# Apoptotic protease-activating factor 1 (APAF1), Gallus gallus

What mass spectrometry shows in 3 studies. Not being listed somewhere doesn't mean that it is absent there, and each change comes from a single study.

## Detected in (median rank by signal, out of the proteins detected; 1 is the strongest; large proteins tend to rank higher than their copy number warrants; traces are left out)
- bursa of Fabricius (Gallus gallus with Reticuloendotheliosis virus): #880 of 5600 (1 study)
- midbrain: #2700 of 5800 (1 study)
- liver: #3600 of 5300 (1 study)